## JAK1 (Tyrosine-protein kinase) in Chlorocebus sabaeus [A0A0D9S727]

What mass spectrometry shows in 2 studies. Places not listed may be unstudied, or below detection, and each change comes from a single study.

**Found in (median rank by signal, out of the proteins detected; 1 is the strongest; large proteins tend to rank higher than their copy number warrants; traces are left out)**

COS-7 cells	rank 3100 of 7900 (1 study)
Vero E6 cells	rank 3200 of 6100 (1 study)
Vero E6 cells (Chlorocebus sabaeus with Severe acute respiratory syndrome coronavirus 2)	rank 3500 of 6100 (1 study)